# Drosophila melanogaster FBgn, CG6094 protein

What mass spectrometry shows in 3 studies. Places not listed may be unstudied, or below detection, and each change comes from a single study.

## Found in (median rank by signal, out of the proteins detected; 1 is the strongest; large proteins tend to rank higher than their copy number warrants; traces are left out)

* flight muscle — no. 900 of 2200 (1 study)

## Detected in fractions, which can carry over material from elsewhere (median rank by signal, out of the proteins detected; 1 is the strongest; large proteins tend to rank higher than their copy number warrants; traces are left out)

* Kc167 cells, nucleus — no. 540 of 3600 (1 study)
* L2-4 cells, final pellet — no. 880 of 3300 (1 study)
* L2-4 cells, membranes — no. 1200 of 3900 (1 study)